== Eicosanoids in tumor-adjacent colon of Pirc rats fed low-dose TP-252 versus control diet ==

TP-252 is a chemically stabilized form of eicosapentaenoic acid (EPA), an omega-3 fatty acid that competes with arachidonic acid for oxygenating enzymes. Male Pirc rats, which carry an Apc mutation and develop intestinal tumors, were fed the control AIN-93G diet or the low-dose TP-252 diet (1.5% EPA) for 20 weeks. Full-thickness normal-looking colon next to tumors was profiled for oxylipins.

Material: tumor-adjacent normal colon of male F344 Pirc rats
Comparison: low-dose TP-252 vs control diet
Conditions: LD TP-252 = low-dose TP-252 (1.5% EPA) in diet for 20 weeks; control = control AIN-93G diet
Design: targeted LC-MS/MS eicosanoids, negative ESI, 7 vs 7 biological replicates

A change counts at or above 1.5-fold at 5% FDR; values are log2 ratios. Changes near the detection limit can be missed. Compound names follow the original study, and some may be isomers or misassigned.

Of 96 compounds compared, 12 were higher and 11 lower in “LD TP-252” than in “control”.

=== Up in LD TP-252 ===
5-HEPE: +3.8
12-HEPE: +3.7
8-HEPE: +3.4
9-HEPE: +3.4
PGE3: +3.2
11-HEPE: +3.0
TXB3: +2.9
17(18)-EpETE: +2.8
15(S)-HEPE: +2.8
18-HEPE: +2.4
PGD3: +1.7

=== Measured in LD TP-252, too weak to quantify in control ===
PGF3a: 6/7 replicates

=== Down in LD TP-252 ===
LTB4: -2.4
11,12-DiHETrE: -2.2
14,15-DiHETrE: -2.1
8-HETE: -1.9
5-HETE: -1.8
8,9-DiHETrE: -1.7
9-HETE: -1.6
15-OxoETE: -1.4
5(6)-EpETrE: -1.2
5(S),12(S)-DiHETE: -1.0
12-HETE: -1.0

Products of EPA increased: 5-, 8-, 9-, 11-, 12-, 15- and 18-HEPE, 17(18)-EpETE, PGE3, PGD3 and TXB3, and PGF3a was detected only in the treated group. Arachidonic acid products declined, led by LTB4, the 11,12- and 14,15-DiHETrEs and several HETEs.